# WNT9A – Protein Wnt-9a, Homo sapiens

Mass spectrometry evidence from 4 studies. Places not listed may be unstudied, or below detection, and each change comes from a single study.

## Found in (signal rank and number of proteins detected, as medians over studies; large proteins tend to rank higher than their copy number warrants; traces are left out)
heart [rank 2100 of 4200 (1 study)]
bronchial epithelial cells [rank 2500 of 3700 (1 study)]
cerebral organoids [rank 5000 of 7800 (1 study)]
NCI-H660 cells [rank 6000 of 9500 (1 study)]